Panose

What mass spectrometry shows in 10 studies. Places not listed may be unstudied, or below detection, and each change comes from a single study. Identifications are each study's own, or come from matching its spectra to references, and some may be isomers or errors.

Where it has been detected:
liver (Mus musculus): 2 studies
bulb (Allium sativum): 1 study
mother bulb (Corydalis yanhusuo): 1 study
son bulb (Corydalis yanhusuo): 1 study
fruit (Eriobotrya japonica): 1 study
fruit (Fragaria x ananassa): 1 study
saliva (Homo sapiens): 1 study
rectal tumor (Homo sapiens): 1 study
leaf (Lactuca sativa): 1 study
fruit (Malus domestica): 1 study
pupa (Megachile rotundata): 1 study
blood plasma (Mus musculus): 1 study
heart (Mus musculus): 1 study
leaf (Ocimum basilicum): 1 study
fruit (Prunus armeniaca): 1 study
fruit (Solanum lycopersicum): 1 study

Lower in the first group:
phloem of green ash (Fraxinus pennsylvanica) trees infested by emerald ash borer, sampled in a natural forest; infested gallery phloem vs adjacent uninfested phloem: 5.3-fold (n=4)